== Gallus gallus SMU1 – WD40 repeat-containing protein SMU1 ==

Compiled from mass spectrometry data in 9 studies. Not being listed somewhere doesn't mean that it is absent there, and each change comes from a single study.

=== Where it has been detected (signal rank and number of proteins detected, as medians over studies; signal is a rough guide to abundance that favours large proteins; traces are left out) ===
- bursa of Fabricius (Gallus gallus with Reticuloendotheliosis virus)  rank 650 of 5600 (1 study)
- midbrain  rank 1000 of 5800 (1 study)
- DT40 cells  rank 1200 of 5100 (2 studies, 970 to 1500)
- embryonic fibroblasts  rank 1300 of 2300 (1 study)
- liver  rank 2100 of 5300 (1 study)
- brain  rank 2900 of 6300 (1 study)
- DF-1 cells (Gallus gallus with Infectious bursal disease virus)  rank 2000 of 2900 (1 study)

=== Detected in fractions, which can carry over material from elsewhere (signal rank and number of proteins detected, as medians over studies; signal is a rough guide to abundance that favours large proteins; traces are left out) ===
- DT40 cells, chromatin  rank 590 of 4200 (1 study)

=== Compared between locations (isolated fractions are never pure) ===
- Gallus gallus embryo cells; migrasomes (collagen) vs cell body: 2.2x lower (n=3)
- Gallus gallus embryo cells; migrasomes (trypsin) vs cell body: 2.1x lower (n=2)